Plasmodium falciparum PF3D7_1355300, Histone-lysine N-methyltransferase, putative [Q8IDE8]

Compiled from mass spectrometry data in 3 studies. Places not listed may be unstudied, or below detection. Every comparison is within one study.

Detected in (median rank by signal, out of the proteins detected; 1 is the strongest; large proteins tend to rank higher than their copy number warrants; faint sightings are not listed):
gametocytes [#970 of 4300 (1 study)]
cultured cells [#1200 of 3800 (2 studies, 1000 to 1400)]
asexual blood stage (Plasmodium falciparum with Homo sapiens) [#2900 of 5900 (1 study)]

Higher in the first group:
Plasmodium falciparum parasites in cultured human red blood cells, whole cell lysate | GID2 knockout vs wild type | 1.7× (n=5)